PA1182, Probable transcriptional regulator in Pseudomonas aeruginosa [Q9I4F6]

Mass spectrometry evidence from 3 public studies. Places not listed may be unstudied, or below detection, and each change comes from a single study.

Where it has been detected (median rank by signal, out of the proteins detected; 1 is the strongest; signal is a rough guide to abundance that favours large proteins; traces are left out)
  cultured cells [no. 2100 of 3500 (2 studies, 1600 to 2500)]
  cultured cells (Pseudomonas aeruginosa with Pseudomonas phage WCHPA-P1) [no. 2400 of 3400 (1 study)]

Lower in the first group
  Pseudomonas aeruginosa cultured in LB medium to early stationary phase; oxaborole-resistant mutant 11 vs wild type: 1.7× (n=4)